ACRBP (Acrosin-binding protein) in Sus scrofa

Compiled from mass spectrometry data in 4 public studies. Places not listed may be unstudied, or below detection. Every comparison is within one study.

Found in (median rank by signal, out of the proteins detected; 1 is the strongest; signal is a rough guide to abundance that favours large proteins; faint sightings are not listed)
sperm	no. 4 of 1700 (1 study)
sperm	no. 17 of 1800 (1 study)

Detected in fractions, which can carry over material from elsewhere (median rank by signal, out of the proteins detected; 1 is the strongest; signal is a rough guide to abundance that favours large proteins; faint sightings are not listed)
seminal plasma, extracellular vesicles	no. 220 of 1100 (2 studies)